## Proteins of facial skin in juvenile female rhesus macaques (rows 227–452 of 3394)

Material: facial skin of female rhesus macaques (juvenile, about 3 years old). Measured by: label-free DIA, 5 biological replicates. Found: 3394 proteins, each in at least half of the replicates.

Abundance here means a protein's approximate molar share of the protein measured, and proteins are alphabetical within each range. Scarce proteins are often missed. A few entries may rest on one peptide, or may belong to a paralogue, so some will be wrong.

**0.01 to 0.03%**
id	description
A0A059TER6	Microtubule-associated protein
A0A1D5Q0H4	
A0A1D5Q5I8	
A0A1D5Q5J0	
A0A1D5Q5N1	
A0A1D5Q5N4	
A0A1D5QAU7	
A0A1D5QEU0	
A0A1D5QEY1	
A0A1D5QG93	
A0A1D5QIF1	
A0A1D5QJG0	
A0A1D5QJG8	
A0A1D5QMT3	
A0A1D5QNS3	
A0A1D5QQ23	
A0A1D5QQ90	
A0A1D5QS02	
A0A1D5QS65	
A0A1D5QUH6	
A0A1D5QW59	
A0A1D5R244	
A0A1D5R424	
A0A1D5R456	
A0A1D5R8D1	
A0A1D5RAL5	
A0A1D5RC92	
A0A1D5RC94	
A0A1D5RDJ3	
A0A1D5RFB1	
A0A1D5RK31	
A0A1D5RKZ3	
A0A1I7Q478	
ABI3BP	ABI family member 3 binding protein
ACAT1	Acetyl-CoA acetyltransferase, mitochondrial
ACO2	Aconitate hydratase, mitochondrial
ACTA1	Actin, cytoplasmic 1
ACTR3	Actin-related protein 3
AHCY	Adenosylhomocysteinase
AKR1B10	Aldo-keto reductase family 1 member B10
AKR1C1	Aldo-keto reductase family 1 member C1
AKR1E2	1,5-anhydro-D-fructose reductase
ALDH3A2	Aldehyde dehydrogenase
AMBP	Protein AMBP
ARPC4	Actin-related protein 2/3 complex subunit 4
ATP2A3	Calcium-transporting ATPase
ATP5E	ATP synthase F1 subunit epsilon
ATP6	ATP synthase subunit a
BANF1	Barrier-to-autointegration factor
BBS4	BBSome complex member BBS4
CALML5	Calmodulin like 5
CAPN1	Calpain-1 catalytic subunit
CASP14	Caspase-14
CAT	Catalase
CAVIN1	Caveolae associated protein 1
CCT3	T-complex protein 1 subunit gamma
CCT8	T-complex protein 1 subunit theta
CD74	Ia antigen-associated invariant chain
CFL2	Cofilin-2
CLTC	Clathrin heavy chain
CMA1	Chymase
COX6B1	Cytochrome c oxidase subunit 6B1
CPA3	Carboxypeptidase A3
CROCC	Ciliary rootlet coiled-coil, rootletin
DAZAP1	Cold-inducible RNA-binding protein
DBI	Acyl-CoA-binding protein
DECR1	2,4-dienoyl-CoA reductase [(3E)-enoyl-CoA-producing], mitochondrial
DLD	Dihydrolipoyl dehydrogenase
DONSON	ATP synthase peripheral stalk subunit OSCP, mitochondrial
DSC3	Desmocollin 3
ECHDC1	Ethylmalonyl-CoA decarboxylase
EGK_00344	Basement membrane-specific heparan sulfate proteoglycan core protein
EGK_00610	Adenylyl cyclase-associated protein
EGK_01310	Cornifin
EGK_04303	CAP-Gly domain-containing protein
EGK_04742	Isocitrate dehydrogenase [NADP]
EGK_04932	Collagen alpha-3(VI) chain
EGK_05984	Cystatin-6
EGK_06115	Neuroblast differentiation-associated protein AHNAK
EGK_06509	Olfactomedin-like protein 1
EGK_06622	E3 ubiquitin-protein ligase TRIM21
EGK_08674	Keratin-associated protein 3.3
EGK_09942	Perilipin-4
EGK_11172	Ig-like domain-containing protein
EGK_11665	Collagen alpha-1(VII) chain
EGK_12444	Sarcalumenin
EGK_16177	Fibrinogen gamma chain
EGK_16645	Creatine kinase S-type, mitochondrial
EGK_16889	Myotilin
EGK_17651	Pyruvate kinase
EGK_17828	Isocitrate dehydrogenase [NADP]
EGK_21311	Thymosin beta-4
EHD2	EH domain containing 2
ENO1	phosphopyruvate hydratase
ETFB	Electron transfer flavoprotein subunit beta
F6QN95	
F6SAK8	
F6TLV2	
F6TVL9	
F6WA43	Uncharacterized protein
F6XF63	
F6XFK1	
F6XV50	
F6Y7M3	
F7AEW6	
F7B0T9	
F7B4B7	
F7BS81	
F7EZT6	
F7FD19	
F7FMQ2	
F7FNK7	40S ribosomal protein S25
F7G304	
F7G7E5	
F7HJS5	
F7HTX7	
FABP3	Fatty acid binding protein 3
FBLL1	Fibrillarin like 1
FBLN5	Fibulin-5
FGA	Fibrinogen alpha chain
FGB	Fibrinogen beta chain
FLNB	Filamin B
FLNC	Filamin C
G7N0E8	
G7N6T5	
GLRX	Glutaredoxin-1
GOT2	Aspartate aminotransferase
GPI	Glucose-6-phosphate isomerase
GPNMB	Transmembrane glycoprotein NMB
GSTM1	Glutathione S-transferase
GSTM2	Glutathione S-transferase
H9H302	Immunoglobulin lambda variable 3-9
HADH	Hydroxyacyl-coenzyme A dehydrogenase, mitochondrial
HADHA	enoyl-CoA hydratase
HNRNPD	Heterogeneous nuclear ribonucleoprotein D0
HNRNPH1	Heteroous nuclear ribonucleoprotein H1
HNRNPU	Heterogeneous nuclear ribonucleoprotein U
HPX	Hemopexin
HSPA5	Endoplasmic reticulum chaperone BIP
HSPB6	Heat shock protein beta-6
HSPD1	60 kDa heat shock protein, mitochondrial
I2CTI4	
IFITM10	Cathepsin D
KRT19	Keratin, type I cytoskeletal 19
KRT20	Keratin, type I cytoskeletal 20
LACTB	Serine beta-lactamase-like protein LACTB, mitochondrial
LDHB	L-lactate dehydrogenase
LGALS3	Galectin
LMNB2	Lamin-B2
LOC114669858	Creatine kinase U-type, mitochondrial
LOC696134	Uncharacterized protein
LOC697761	EF-hand domain-containing protein
LTO1	LTO1 maturation factor of ABCE1
LYPLA1	Acyl-protein thioesterase 1
MSN	Moesin
MYH11	Myosin-11
MYL12A	Myosin light chain 12B
MYL2	Myosin light chain 2
MYL3	Myosin light chain 3
NCL	Nucleolin
NDUFS1	NADH-ubiquinone oxidoreductase 75 kDa subunit, mitochondrial
NFRKB	Nuclear factor related to kappa-B-binding protein
PCBP1	Poly(rC)-binding protein 1
PCBP2	Poly(rC) binding protein 2
PGAM2	Phosphoglycerate mutase
PGM1	Phosphoglucomutase 1
PLG	Plasminogen
PLP2	Proteolipid protein 2
PMP2	Myelin P2 protein
PPIB	Peptidyl-prolyl cis-trans isomerase
PPL	Periplakin
PRDX3	Thioredoxin-dependent peroxide reductase, mitochondrial
PRDX5	Peroxiredoxin-5
PTGES3	Prostaglandin E synthase 3
RAC3	small monomeric GTPase
RAN	GTP-binding nuclear protein Ran
RDX	Radixin
RPL7	Large ribosomal subunit protein uL30
RPS13	Small ribosomal subunit protein uS15
RPS2	Small ribosomal subunit protein uS5
SELENBP1	Methanethiol oxidase
SERPINA3	Alpha-1-antichymotrypsin
SERPINC1	Antithrombin-III
SOD2	Superoxide dismutase [Mn], mitochondrial
SOD3	Superoxide dismutase [Cu-Zn]
SPTBN1	Spectrin beta chain
TAGLN	Transgelin
TALDO1	Transaldolase
TGFBI	Transforming growth factor-beta-induced protein ig-h3
TKT	Transketolase
TNNC2	Troponin C, skeletal muscle
TNNI1	Troponin I1, slow skeletal type
TNXB	Tenascin XB
TRIM29	Tripartite motif-containing protein 29
TUBA4A	Tubulin alpha chain
UBE2N	E2 ubiquitin-conjugating enzyme
UGP2	UTP--glucose-1-phosphate uridylyltransferase
VDAC2	Non-selective voltage-gated ion channel VDAC2
WDR1	WD repeat-containing protein 1
YWHAE	14-3-3 protein epsilon
YWHAG	14-3-3 protein gamma
YWHAQ	14-3-3 protein theta
ZNF407	Zinc finger protein 407

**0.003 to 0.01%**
gene or accession	protein name
A0A1D5QR26	
A0A1D5QYM6	
A0A1D5RJF7	
A0A1D5RJN2	
A0A1D5RKT6	
A2M	Alpha-2-macroglobulin
ACADVL	Very long-chain specific acyl-CoA dehydrogenase, mitochondrial
APOE	Apolipoprotein E
CAPZA2	F-actin-capping protein subunit alpha
CBR1	Carbonyl reductase (NADPH)
F7FEL4	
GSTO1	Glutathione S-transferase omega
H2AZ1	Histone H2A
KRT28	Keratin 28
LOC711061	All-trans-retinol dehydrogenase [NAD(+)] ADH7
MGST2	Microsomal glutathione S-transferase 2
ORM1	Alpha-1-acid glycoprotein
PTMS	Parathymosin
PYCR3	Elongation factor 1-delta
RAB6A	small monomeric GTPase
RPL5	Large ribosomal subunit protein uL18
UQCRC2	Ubiquinol-cytochrome c reductase core protein II
YWHAB	14-3-3 protein beta/alpha